**PGM (Phosphoglucomutase), Entamoeba histolytica**

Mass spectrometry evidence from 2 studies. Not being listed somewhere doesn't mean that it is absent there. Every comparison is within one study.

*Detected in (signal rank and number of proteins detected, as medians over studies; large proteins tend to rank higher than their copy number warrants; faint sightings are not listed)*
• cultured cells | #120 of 1800 (1 study)
• 3D intestinal model (Homo sapiens with Entamoeba histolytica) | #670 of 1200 (1 study)

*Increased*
• Entamoeba histolytica infection vs uninfected [3D intestinal tissue model of human colon]: quantified only in infected (n=3)